## Zea mays LOC100282760 (4-(cytidine 5'-diphospho)-2-C-methyl-D-erythritol kinase)

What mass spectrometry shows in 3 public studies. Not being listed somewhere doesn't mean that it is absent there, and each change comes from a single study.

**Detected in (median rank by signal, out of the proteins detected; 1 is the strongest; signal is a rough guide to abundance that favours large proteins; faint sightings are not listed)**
- leaf | #820 of 1500 (3 studies, 650 to 910)

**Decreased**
- PEG osmotic stress vs control in tolerant line — leaves of popcorn maize seedlings of the osmotic-tolerant inbred line 1824-2 — 3.8-fold (n=3)
- PEG osmotic stress vs control in sensitive line — leaves of popcorn maize seedlings of the osmotic-sensitive inbred line 1877-3 — 3.4-fold (n=3)